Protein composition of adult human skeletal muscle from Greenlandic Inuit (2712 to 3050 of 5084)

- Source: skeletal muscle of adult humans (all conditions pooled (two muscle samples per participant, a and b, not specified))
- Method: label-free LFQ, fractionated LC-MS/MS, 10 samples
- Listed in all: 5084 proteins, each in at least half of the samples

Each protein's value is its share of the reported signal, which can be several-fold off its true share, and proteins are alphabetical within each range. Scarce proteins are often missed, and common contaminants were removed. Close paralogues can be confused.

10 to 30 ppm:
Symbol	Accession	Protein
A1CF	Q9NQ94	APOBEC1 complementation factor
AAK1	Q2M2I8	AP2-associated protein kinase 1
ABRAXAS2	Q15018	BRISC complex subunit Abraxas 2
ACE	P12821	Angiotensin-converting enzyme
ADAR	P55265	Double-stranded RNA-specific adenosine deaminase
ADGRB3	O60242	Adhesion G protein-coupled receptor B3
ADH1C	P00326	Alcohol dehydrogenase 1C
ADISSP	Q9GZN8	Adipose-secreted signaling protein
AGBL5	Q8NDL9	Cytosolic carboxypeptidase-like protein 5
AGT	P01019	Angiotensinogen
AHDC1	Q5TGY3	Transcription factor Gibbin
AKAP12	Q02952	A-kinase anchor protein 12
AKAP13	Q12802	A-kinase anchor protein 13
AKR1C1	Q04828	Aldo-keto reductase family 1 member C1
ANKHD1	Q8IWZ3	Ankyrin repeat and KH domain-containing protein 1
ANKS1A	Q92625	Ankyrin repeat and SAM domain-containing protein 1A
ANO8	Q9HCE9	Anoctamin-8
AP1S2	P56377	AP-1 complex subunit sigma-2
APRT	P07741	Adenine phosphoribosyltransferase
ARAP1	Q96P48	Arf-GAP with Rho-GAP domain, ANK repeat and PH domain-containing protein 1
ARHGAP1	Q07960	Rho GTPase-activating protein 1
ARHGEF10L	Q9HCE6	Rho guanine nucleotide exchange factor 10-like protein
ARHGEF11	O15085	Rho guanine nucleotide exchange factor 11
ARMC1	Q9NVT9	Armadillo repeat-containing protein 1
ASPDH	A6ND91	Aspartate dehydrogenase domain-containing protein
ASPSCR1	Q9BZE9	Tether containing UBX domain for GLUT4
ASXL3	Q9C0F0	Putative Polycomb group protein ASXL3
ATL2	Q8NHH9	Atlastin-2
ATP2B4	P23634	Plasma membrane calcium-transporting ATPase 4
ATP8A1	Q9Y2Q0	Phospholipid-transporting ATPase IA
ATPAF1	Q5TC12	ATP synthase mitochondrial F1 complex assembly factor 1
AUH	Q13825	Methylglutaconyl-CoA hydratase, mitochondrial
BCAP31	P51572	B-cell receptor-associated protein 31
BCHE	P06276	Cholinesterase
BPNT1	O95861	3'(2'),5'-bisphosphate nucleotidase 1
BTF3	P20290	Transcription factor BTF3
BTF3L4	Q96K17	Transcription factor BTF3 homolog 4
C19orf53	Q9UNZ5	Leydig cell tumor 10 kDa protein homolog
C2CD3	Q4AC94	C2 domain-containing protein 3
CASP7	P55210	Caspase-7
CCDC22	O60826	Coiled-coil domain-containing protein 22
CCDC6	Q16204	Coiled-coil domain-containing protein 6
CD14	P08571	Monocyte differentiation antigen CD14
CDC42BPG	Q6DT37	Serine/threonine-protein kinase MRCK gamma
CDKN2AIP	Q9NXV6	CDKN2A-interacting protein
CEFIP	Q711Q0	Cardiac-enriched FHL2-interacting protein
CEP170	Q5SW79	Centrosomal protein of 170 kDa
CEP43	O95684	Centrosomal protein 43
CFH	P08603	Complement factor H
CHID1	Q9BWS9	Chitinase domain-containing protein 1
CHMP6	Q96FZ7	Charged multivesicular body protein 6
CHP1	Q99653	Calcineurin B homologous protein 1
CLCN1	P35523	Chloride channel protein 1
CLEC14A	Q86T13	C-type lectin domain family 14 member A
CLIC1	O00299	Chloride intracellular channel protein 1
CLPB	Q9H078	Mitochondrial disaggregase
CNGA2	Q16280	Cyclic nucleotide-gated channel alpha-2
COASY	Q13057	Bifunctional coenzyme A synthase
COL9A3	Q14050	Collagen alpha-3(IX) chain
COMTD1	Q86VU5	Catechol O-methyltransferase domain-containing protein 1
COPS8	Q99627	COP9 signalosome complex subunit 8
COQ10B	Q9H8M1	Coenzyme Q-binding protein COQ10 homolog B, mitochondrial
CORO1A	P31146	Coronin-1A
CORO1B	Q9BR76	Coronin-1B
CPS1	P31327	Carbamoyl-phosphate synthase [ammonia], mitochondrial
CPTP	Q5TA50	Ceramide-1-phosphate transfer protein
CPVL	Q9H3G5	Probable serine carboxypeptidase CPVL
CRYL1	Q9Y2S2	Lambda-crystallin homolog
CSNK2A2	P19784	Casein kinase II subunit alpha'
CTSG	P08311	Cathepsin G
CTTN	Q14247	Src substrate cortactin
DCHS1	Q96JQ0	Protocadherin-16
DDX24	Q9GZR7	ATP-dependent RNA helicase DDX24
DENND3	A2RUS2	DENN domain-containing protein 3
DEPTOR	Q8TB45	DEP domain-containing mTOR-interacting protein
DHRS4	Q9BTZ2	Dehydrogenase/reductase SDR family member 4
DHX15	O43143	ATP-dependent RNA helicase DHX15
DIP2C	A0A0U1RQW6	Disco interacting protein 2 homolog C
DNAJB6	O75190	DnaJ homolog subfamily B member 6
DNAJC19	Q96DA6	Mitochondrial import inner membrane translocase subunit TIM14
DOCK1	Q14185	Dedicator of cytokinesis protein 1
DOP1B	Q9Y3R5	Protein DOP1B
DSTN	P60981	Destrin
DTD1	Q8TEA8	D-aminoacyl-tRNA deacylase 1
DUSP23	Q9BVJ7	Dual specificity protein phosphatase 23
DUT	P33316	Deoxyuridine 5'-triphosphate nucleotidohydrolase, mitochondrial
EBF4	Q9BQW3	Transcription factor COE4
ECHDC1	Q9NTX5	Ethylmalonyl-CoA decarboxylase
ECHDC2	Q86YB7	Enoyl-CoA hydratase domain-containing protein 2, mitochondrial
EIF2B2	P49770	Translation initiation factor eIF2B subunit beta
EIF4A3	P38919	Eukaryotic initiation factor 4A-III
EMILIN1	Q9Y6C2	EMILIN-1
F13A1	P00488	Coagulation factor XIII A chain
FAM98B	Q52LJ0	Protein FAM98B
FBLN5	Q9UBX5	Fibulin-5
FBXW5	Q969U6	F-box/WD repeat-containing protein 5
FHAD1	B1AJZ9	Forkhead-associated domain-containing protein 1
FILIP1	Q7Z7B0	Filamin-A-interacting protein 1
FKBP4	Q02790	Peptidyl-prolyl cis-trans isomerase FKBP4
FRMD3	A2A2Y4	FERM domain-containing protein 3
FSCN1	Q16658	Fascin
FUS	P35637	RNA-binding protein FUS
FUT6	P51993	4-galactosyl-N-acetylglucosaminide 3-alpha-L-fucosyltransferase FUT6
FXR2	P51116	RNA-binding protein FXR2
GABARAPL2	P60520	Gamma-aminobutyric acid receptor-associated protein-like 2
GALK1	P51570	Galactokinase
GARIN5B	Q8N5Q1	Golgi-associated RAB2 interactor protein 5B
GHDC	Q8N2G8	GH3 domain-containing protein
GIMAP8	Q8ND71	GTPase IMAP family member 8
GLRX5	Q86SX6	Glutaredoxin-related protein 5, mitochondrial
GLUL	P15104	Glutamine synthetase
GNA11	P29992	Guanine nucleotide-binding protein subunit alpha-11
GOLGA3	Q08378	Golgin subfamily A member 3
GPAT3	Q53EU6	Glycerol-3-phosphate acyltransferase 3
GPT2	Q8TD30	Alanine aminotransferase 2
GRK2	P25098	Beta-adrenergic receptor kinase 1
H1-8	Q8IZA3	Histone H1.8
HARS2	P49590	Histidine--tRNA ligase, mitochondrial
HLA-C	P10321	HLA class I histocompatibility antigen, C alpha chain
HLA-DRA	P01903	HLA class II histocompatibility antigen, DR alpha chain
HMGCL	P35914	Hydroxymethylglutaryl-CoA lyase, mitochondrial
HNRNPA0	Q13151	Heterogeneous nuclear ribonucleoprotein A0
HNRNPH3	P31942	Heterogeneous nuclear ribonucleoprotein H3
HSPA12B	Q96MM6	Heat shock 70 kDa protein 12B
HSPA14	Q0VDF9	Heat shock 70 kDa protein 14
HYDIN	Q4G0P3	Hydrocephalus-inducing protein homolog
IGFBP7	Q16270	Insulin-like growth factor-binding protein 7
IGHMBP2	P38935	DNA-binding protein SMUBP-2
IGKV1-33/IGKV1D-33	P01594	Immunoglobulin kappa variable 1-33
IGKV3D-11/IGKV3-11	A0A0A0MRZ8	Immunoglobulin kappa variable 3D-11
INTS9	Q9NV88	Integrator complex subunit 9
IRAK1	P51617	Interleukin-1 receptor-associated kinase 1
IRF2BP1	Q8IU81	Interferon regulatory factor 2-binding protein 1
ISCA2	Q86U28	Iron-sulfur cluster assembly 2 homolog, mitochondrial
ITGA8	P53708	Integrin alpha-8
ITGB1BP2	Q9UKP3	Integrin beta-1-binding protein 2
ITIH1	P19827	Inter-alpha-trypsin inhibitor heavy chain H1
ITIH2	P19823	Inter-alpha-trypsin inhibitor heavy chain H2
JAM3	Q9BX67	Junctional adhesion molecule C
JCAD	Q9P266	Junctional cadherin 5-associated protein
JPT1	Q9UK76	Jupiter microtubule associated homolog 1
KHDRBS1	Q07666	KH domain-containing, RNA-binding, signal transduction-associated protein 1
KHDRBS3	O75525	KH domain-containing, RNA-binding, signal transduction-associated protein 3
KIF4A	O95239	Chromosome-associated kinesin KIF4A
KLHDC4	Q8TBB5	Kelch domain-containing protein 4
KRR1	Q13601	KRR1 small subunit processome component homolog
LAMP1	P11279	Lysosome-associated membrane glycoprotein 1
LANCL2	Q9NS86	LanC-like protein 2
LIPE	Q05469	Hormone-sensitive lipase
LPCAT2	Q7L5N7	Lysophosphatidylcholine acyltransferase 2
LRRC2	Q9BYS8	Leucine-rich repeat-containing protein 2
LRRC7	Q96NW7	Leucine-rich repeat-containing protein 7
LRSAM1	Q6UWE0	E3 ubiquitin-protein ligase LRSAM1
LSM8	O95777	U6 snRNA-associated Sm-like protein LSm8
LYPLAL1	Q5VWZ2	Lysophospholipase-like protein 1
LYVE1	Q9Y5Y7	Lymphatic vessel endothelial hyaluronic acid receptor 1
MADD	Q8WXG6	MAP kinase-activating death domain protein
MAGEE1	Q9HCI5	Melanoma-associated antigen E1
MAGOH/MAGOHB	P61326	Protein mago nashi homolog
MAP7D2	Q96T17	MAP7 domain-containing protein 2
MARK2	Q7KZI7	Serine/threonine-protein kinase MARK2
MASP1	P48740	Mannan-binding lectin serine protease 1
MCEE	Q96PE7	Methylmalonyl-CoA epimerase, mitochondrial
MET	P08581	Hepatocyte growth factor receptor
MFAP5	Q13361	Microfibrillar-associated protein 5
MIB2	Q96AX9	E3 ubiquitin-protein ligase MIB2
MICU2	Q8IYU8	Calcium uptake protein 2, mitochondrial
MMRN1	Q13201	Multimerin-1
MOB2	Q70IA6	MOB kinase activator 2
MRPL20	Q9BYC9	Large ribosomal subunit protein bL20m
MRPL24	Q96A35	Large ribosomal subunit protein uL24m
MRPL3	P09001	Large ribosomal subunit protein uL3m
MRPS22	P82650	Small ribosomal subunit protein mS22
MRPS27	Q92552	Small ribosomal subunit protein mS27
MRPS34	P82930	Small ribosomal subunit protein mS34
MRPS9	P82933	Small ribosomal subunit protein uS9m
MSH2	P43246	DNA mismatch repair protein Msh2
MSRB2	Q9Y3D2	Methionine-R-sulfoxide reductase B2, mitochondrial
MSRB3	Q8IXL7	Methionine-R-sulfoxide reductase B3
MSS51	Q4VC12	Putative protein MSS51 homolog, mitochondrial
MTCH1	Q9NZJ7	Mitochondrial carrier homolog 1
MYG1	Q9HB07	MYG1 exonuclease
MYLK3	Q32MK0	Myosin light chain kinase 3
NAA10	P41227	N-alpha-acetyltransferase 10
NAA50	Q9GZZ1	N-alpha-acetyltransferase 50
NAGA	P17050	Alpha-N-acetylgalactosaminidase
NCK2	O43639	Cytoplasmic protein NCK2
NCOR1	O75376	Nuclear receptor corepressor 1
NCSTN	Q92542	Nicastrin
NEDD4	P46934	E3 ubiquitin-protein ligase NEDD4
NEK9	Q8TD19	Serine/threonine-protein kinase Nek9
NIN	Q8N4C6	Ninein
NIPBL	Q6KC79	Nipped-B-like protein
NMNAT1	Q9HAN9	Nicotinamide/nicotinic acid mononucleotide adenylyltransferase 1
NOL3	O60936	Nucleolar protein 3
NONO	Q15233	Non-POU domain-containing octamer-binding protein
NOP56	O00567	Nucleolar protein 56
NQO1	P15559	NAD(P)H dehydrogenase [quinone] 1
NSUN2	Q08J23	RNA cytosine C(5)-methyltransferase NSUN2
NUCB1	Q02818	Nucleobindin-1
NUDC	Q9Y266	Nuclear migration protein nudC
NUP54	Q7Z3B4	Nucleoporin p54
OPTN	Q96CV9	Optineurin
OSBPL1A	Q9BXW6	Oxysterol-binding protein-related protein 1
PAK2	Q13177	Serine/threonine-protein kinase PAK 2
PARP9	Q8IXQ6	Protein mono-ADP-ribosyltransferase PARP9
PARVA	Q9NVD7	Alpha-parvin
PC	P11498	Pyruvate carboxylase, mitochondrial
PCDH11X/PCDH11Y	Q9BZA7	Protocadherin-11 X-linked
PCDH7	O60245	Protocadherin-7
PCID2	Q5JVF3	PCI domain-containing protein 2
PCK2	Q16822	Phosphoenolpyruvate carboxykinase [GTP], mitochondrial
PDE10A	Q9Y233	cAMP and cAMP-inhibited cGMP 3',5'-cyclic phosphodiesterase 10A
PDF	Q9HBH1	Peptide deformylase, mitochondrial
PDLIM2	Q96JY6	PDZ and LIM domain protein 2
PDZD2	O15018	PDZ domain-containing protein 2
PFDN2	Q9UHV9	Prefoldin subunit 2
PFKFB1	P16118	6-phosphofructo-2-kinase/fructose-2,6-bisphosphatase 1
PFKFB2	O60825	6-phosphofructo-2-kinase/fructose-2,6-bisphosphatase 2
PGM3	O95394	Phosphoacetylglucosamine mutase
PIGT	Q969N2	GPI-anchor transamidase component PIGT
PITHD1	Q9GZP4	PITH domain-containing protein 1
PKLR	P30613	Pyruvate kinase PKLR
PLCB3	Q01970	1-phosphatidylinositol 4,5-bisphosphate phosphodiesterase beta-3
PNISR	Q8TF01	Arginine/serine-rich protein PNISR
POLDIP2	Q9Y2S7	Polymerase delta-interacting protein 2
POLR2A	P24928	DNA-directed RNA polymerase II subunit RPB1
PPIH	O43447	Peptidyl-prolyl cis-trans isomerase H
PPIL3	Q9H2H8	Peptidyl-prolyl cis-trans isomerase-like 3
PRAMEF14/PRAMEF1/PRAMEF2/…	Q5SWL7	PRAME family member 14
PREB	Q9HCU5	Guanine nucleotide-exchange factor SEC12
PRG4	Q92954	Proteoglycan 4
PRKAG2	Q9UGJ0	5'-AMP-activated protein kinase subunit gamma-2
PRKN	O60260	E3 ubiquitin-protein ligase parkin
PRPF38A	Q8NAV1	Pre-mRNA-splicing factor 38A
PRPF4	O43172	U4/U6 small nuclear ribonucleoprotein Prp4
PRPH	P41219	Peripherin
PRPSAP2	O60256	Phosphoribosyl pyrophosphate synthase-associated protein 2
PSMD10	O75832	26S proteasome non-ATPase regulatory subunit 10
PSME2	Q9UL46	Proteasome activator complex subunit 2
PSMF1	Q92530	Proteasome inhibitor PI31 subunit
PTPDC1	A2A3K4	Protein tyrosine phosphatase domain-containing protein 1
PTPN1	P18031	Tyrosine-protein phosphatase non-receptor type 1
PTRH2	Q9Y3E5	Peptidyl-tRNA hydrolase 2, mitochondrial
QKI	Q96PU8	KH domain-containing RNA-binding protein QKI
RAB24	Q969Q5	Ras-related protein Rab-24
RAB34	Q9BZG1	Ras-related protein Rab-34
RAB9B	Q9NP90	Ras-related protein Rab-9B
RANBP6	O60518	Ran-binding protein 6
RAPGEF6	Q8TEU7	Rap guanine nucleotide exchange factor 6
RAPH1	Q70E73	Ras-associated and pleckstrin homology domains-containing protein 1
RASIP1	Q5U651	Ras-interacting protein 1
RBFOX2	O43251	RNA binding protein fox-1 homolog 2
RBM23	Q86U06	Probable RNA-binding protein 23
RDH13	Q8NBN7	Retinol dehydrogenase 13
RNF40	O75150	E3 ubiquitin-protein ligase BRE1B
RPL36	Q9Y3U8	Large ribosomal subunit protein eL36
RPS17	P08708	Small ribosomal subunit protein eS17
RPS6KA4	O75676	Ribosomal protein S6 kinase alpha-4
RUVBL2	Q9Y230	RuvB-like 2
S100A4	P26447	Protein S100-A4
SCP2	P22307	Sterol carrier protein 2
SCRN3	Q0VDG4	Secernin-3
SCRT2	Q9NQ03	Transcriptional repressor scratch 2
SCX	Q7RTU7	Basic helix-loop-helix transcription factor scleraxis
SEC31A	O94979	Protein transport protein Sec31A
SELENOW	P63302	Selenoprotein W
SEPTIN7	Q16181	Septin-7
SEPTIN8	Q92599	Septin-8
SETD7	Q8WTS6	Histone-lysine N-methyltransferase SETD7
SETX	Q7Z333	Probable helicase senataxin
SH3GLB1	Q9Y371	Endophilin-B1
SIAE	Q9HAT2	Sialate O-acetylesterase
SIRT3	Q9NTG7	NAD-dependent protein deacetylase sirtuin-3, mitochondrial
SLC2A4	P14672	Solute carrier family 2, facilitated glucose transporter member 4
SMAD7	O15105	Mothers against decapentaplegic homolog 7
SNRPD1	P62314	Small nuclear ribonucleoprotein Sm D1
SORBS3	O60504	Vinexin
SP8	Q8IXZ3	Transcription factor Sp8
SPAG9	O60271	C-Jun-amino-terminal kinase-interacting protein 4
SPATA20	Q8TB22	Spermatogenesis-associated protein 20
STAB1	Q9NY15	Stabilin-1
STAG2	Q8N3U4	Cohesin subunit SA-2
STEAP4	Q687X5	Metalloreductase STEAP4
STOML2	Q9UJZ1	Stomatin-like protein 2, mitochondrial
STXBP3	O00186	Syntaxin-binding protein 3
SUPV3L1	Q8IYB8	ATP-dependent RNA helicase SUPV3L1, mitochondrial
SURF4	O15260	Surfeit locus protein 4
SYNGR2	O43760	Synaptogyrin-2
TAB1	Q15750	TGF-beta-activated kinase 1 and MAP3K7-binding protein 1
TAGLN	Q01995	Transgelin
TARS3	A2RTX5	Threonine--tRNA ligase 2, cytoplasmic
TBC1D13	Q9NVG8	TBC1 domain family member 13
TBC1D15	Q8TC07	TBC1 domain family member 15
TBC1D24	Q9ULP9	TBC1 domain family member 24
TCIRG1	Q13488	V-type proton ATPase 116 kDa subunit a 3
TEDC1	Q86SX3	Tubulin epsilon and delta complex protein 1
TFIP11	Q9UBB9	Tuftelin-interacting protein 11
TGFBRAP1	Q8WUH2	Transforming growth factor-beta receptor-associated protein 1
TIPRL	O75663	TIP41-like protein
TJAP1	Q5JTD0	Tight junction-associated protein 1
TM9SF4	Q92544	Transmembrane 9 superfamily member 4
TMPO	P42167	Lamina-associated polypeptide 2, isoforms beta/gamma
TNPO1	Q92973	Transportin-1
TOLLIP	Q9H0E2	Toll-interacting protein
TOP2B	Q02880	DNA topoisomerase 2-beta
TOP3A	Q13472	DNA topoisomerase 3-alpha
TOR1B	O14657	Torsin-1B
TRA2A	Q13595	Transformer-2 protein homolog alpha
TRAPPC1	Q9Y5R8	Trafficking protein particle complex subunit 1
TSFM	P43897	Elongation factor Ts, mitochondrial
TSPO	P30536	Translocator protein
TUBG1/TUBG2	P23258	Tubulin gamma-1 chain
TXN2	Q99757	Thioredoxin, mitochondrial
U2AF2	P26368	Splicing factor U2AF 65 kDa subunit
UBE2H	C9JZG9	Ubiquitin-conjugating enzyme E2 H
UBE2I	P63279	SUMO-conjugating enzyme UBC9
UBE2V2/UBE2V1	Q15819	Ubiquitin-conjugating enzyme E2 variant 2
UBE3B	Q7Z3V4	Ubiquitin-protein ligase E3B
UBXN4	Q92575	UBX domain-containing protein 4
UFL1	O94874	E3 UFM1-protein ligase 1
UPF1	Q92900	Regulator of nonsense transcripts 1
URGCP	Q8TCY9	Up-regulator of cell proliferation
USP4	Q13107	Ubiquitin carboxyl-terminal hydrolase 4
UTP4	Q969X6	U3 small nucleolar RNA-associated protein 4 homolog
VAMP7	P51809	Vesicle-associated membrane protein 7
VARS1	P26640	Valine--tRNA ligase
VPS26A	O75436	Vacuolar protein sorting-associated protein 26A
VPS36	Q86VN1	Vacuolar protein-sorting-associated protein 36
VWF	P04275	von Willebrand factor
WDR25	Q64LD2	WD repeat-containing protein 25
WDR45	Q9Y484	WD repeat domain phosphoinositide-interacting protein 4
WNK4	K7ENT7	WNK lysine deficient protein kinase 4
WNT16	Q9UBV4	Protein Wnt-16
WWP1	Q9H0M0	NEDD4-like E3 ubiquitin-protein ligase WWP1
WWP2	O00308	NEDD4-like E3 ubiquitin-protein ligase WWP2
ZMPSTE24	O75844	CAAX prenyl protease 1 homolog
ZNF512	Q96ME7	Zinc finger protein 512
ZZEF1	O43149	Zinc finger ZZ-type and EF-hand domain-containing protein 1